## PC P-30:0

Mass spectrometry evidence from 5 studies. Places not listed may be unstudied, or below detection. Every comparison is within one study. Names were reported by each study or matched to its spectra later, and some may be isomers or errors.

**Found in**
* blood plasma (Canis lupus familiaris): 1 study
* kidney (Mus musculus): 1 study
* cerebral cortex (Mus musculus): 1 study

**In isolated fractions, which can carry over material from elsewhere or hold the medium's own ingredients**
* frontal cortex, extracellular vesicles (Homo sapiens): 1 study

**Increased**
* left ventricle heart tissue of mice | infarct region 3 h after ischemia/reperfusion vs sham control | 1.6-fold (n=6)
* left ventricle heart tissue of mice | infarct region 24 h after ischemia/reperfusion vs sham control | 2.2-fold (n=6)
* left ventricle heart tissue of mice | infarct region 3 days after ischemia/reperfusion vs sham control | 2.7-fold (n=6)
* left ventricle heart tissue of mice | infarct region 7 days after ischemia/reperfusion vs sham control | 1.7-fold (n=6)
* left ventricle heart tissue of mice | border region 3 days after ischemia/reperfusion vs sham control | 2.3-fold (n=6)

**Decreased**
* blood plasma of fasted adult Beagle dogs in the tetracosactide study | tetracosactide (25 weeks) vs before treatment | 3.1-fold (n=6)

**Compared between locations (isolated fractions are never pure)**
* left ventricle heart tissue of mice | infarct vs remote region 3 days after ischemia/reperfusion | 1.8-fold higher (n=6)